Rattus norvegicus Nudt16 U8 snoRNA-decapping enzyme [G3V7P6]

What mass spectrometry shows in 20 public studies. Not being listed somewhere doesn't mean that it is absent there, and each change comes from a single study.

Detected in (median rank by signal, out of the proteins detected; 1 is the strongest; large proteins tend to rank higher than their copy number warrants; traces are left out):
- spinal cord	rank 2600 of 6700 (2 studies)
- neurointermediate lobe of pituitary	rank 2800 of 7800 (1 study)
- prostate	rank 2100 of 3900 (1 study)
- medial prefrontal cortex	rank 2300 of 4500 (1 study)
- trigeminal ganglion	rank 2400 of 4800 (1 study)
- hippocampus	rank 3200 of 8000 (3 studies, 1500 to 3700)
- liver	rank 2500 of 4300 (4 studies, 1500 to 2500)
- frontal cortex	rank 2900 of 5800 (2 studies, 2300 to 3400)
- heart	rank 3300 of 5700 (2 studies, 3000 to 3500)
- right atrium	rank 3400 of 5700 (1 study)
- left atrium	rank 3400 of 5600 (1 study)
- right ventricle	rank 3400 of 5300 (1 study)
- kidney	rank 4100 of 7600 (2 studies, 3200 to 5000)
- left ventricle	rank 3500 of 5400 (1 study)

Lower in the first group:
- angiotumoroid (tumor cells plus microvascular fragments) vs microvascular fragment spheroid [angiotumoroids of primary rat breast tumor cells co-cultured with adipose-derived microvascular fragments in low-attachment culture vs spheroids of rat adipose-derived microvascular fragments grown in low-attachment culture]: 1.7× (n=4)